**SPB 18:1;O2**

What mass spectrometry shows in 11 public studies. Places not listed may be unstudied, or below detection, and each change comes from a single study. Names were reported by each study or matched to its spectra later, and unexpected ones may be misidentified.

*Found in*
• intestinal lumen (Homo sapiens)  1 study
• stool (Homo sapiens)  1 study
• blood (Homo sapiens)  1 study
• white adipose tissue (Homo sapiens)  1 study
• A549 cells (Homo sapiens)  1 study
• lung (Mus musculus)  1 study
• lung (Mus musculus with Mycobacterium tuberculosis)  1 study
• inguinal adipose tissue (Mus musculus)  1 study
• perigonadal adipose tissue (Mus musculus)  1 study
• blood plasma (Mus musculus)  1 study
• CD8+ T cells (Mus musculus)  1 study
• liver (Mus musculus)  1 study
• brain (Mus musculus)  1 study

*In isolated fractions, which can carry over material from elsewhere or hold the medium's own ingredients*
• heart, mitochondria (Mus musculus)  1 study

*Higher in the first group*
• human A549 lung cancer cells; 10 µM fumonisin B1 vs vehicle: 2× (n=3)

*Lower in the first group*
• activated OT-I CD8+ T cells from mice expanded in culture; phosphoethanolamine (1 day) vs control medium: 2.2× (n=5)
• activated OT-I CD8+ T cells from mice expanded in culture; phosphoethanolamine (3 days) vs control medium: 3.7× (n=5)
• activated OT-I CD8+ T cells from mice expanded in culture; phosphoethanolamine (5 days) vs control medium: 3.3× (n=5)
• human MiaPaCa-2 pancreatic cancer cells; mFOLFIRINOX for 24 h vs vehicle: 2.3× (n=3)